== At2g34357 (ARM repeat superfamily protein), Arabidopsis thaliana ==

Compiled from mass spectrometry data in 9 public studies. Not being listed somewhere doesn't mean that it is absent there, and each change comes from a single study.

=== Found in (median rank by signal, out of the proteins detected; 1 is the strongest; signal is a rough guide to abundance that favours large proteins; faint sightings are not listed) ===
  whole plant — #3700 of 8500 (2 studies, 3700 to 3800)
  root — #3600 of 7800 (2 studies, 2900 to 4400)

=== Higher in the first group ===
  gun1-101 clpc1 double mutant (20 days) vs wild type (11 days), in seedlings of Arabidopsis thaliana Col-0: quantified only in gun1 clpc1 double (n=3)
  nitrogen starvation vs control with nitrogen, in Arabidopsis thaliana Col-0 plants: 2.4× (n=4)
  nitrogen starvation vs control with nitrogen, in atg5 knockout, in Arabidopsis thaliana plants: 2.1× (n=4)
  nitrogen starvation vs control with nitrogen, in atg7 knockout, in Arabidopsis thaliana plants: 1.8× (n=4)
  nitrogen starvation vs control with nitrogen, in atg8 nine-gene mutant, in Arabidopsis thaliana plants: 2.5× (n=4)

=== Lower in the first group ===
  Cvi-0 vs Col-0, imbibed seeds, monosomal fraction, in seeds of Arabidopsis thaliana accession Cvi-0 vs seeds of Arabidopsis thaliana accession Col-0: 5.5× (n=3)
  Cvi-0 vs Col-0, imbibed seeds, polysomal fraction, in seeds of Arabidopsis thaliana accession Cvi-0 vs seeds of Arabidopsis thaliana accession Col-0: 3.7× (n=3)
  light-grown vs dark-grown, in Arabidopsis thaliana cell suspension cultures: quantified only in dark (n=4)

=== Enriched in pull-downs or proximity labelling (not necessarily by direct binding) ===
  TurboID-ROP6 pull-down vs TurboID-YFP alone, both mock-treated, in streptavidin pull-downs from 7-day-old Arabidopsis thaliana seedlings expressing TurboID-Venus-ROP6 vs streptavidin pull-downs from 7-day-old Arabidopsis thaliana seedlings expressing TurboID-YFP: 8.1× (n=3)

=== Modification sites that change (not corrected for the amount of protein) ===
  S1056 phosphorylation (AT2G34357): phosphate vs phosphate-starved, in Arabidopsis thaliana suspension cell cultures: 2.3× higher (n=4)
  S1056 phosphorylation (AT2G34357): phosphite vs phosphate-starved, in Arabidopsis thaliana suspension cell cultures: 2.1× higher (n=3)
  S1059 phosphorylation (AT2G34357): phosphate vs phosphate-starved, in Arabidopsis thaliana suspension cell cultures: 3.3× higher (n=4)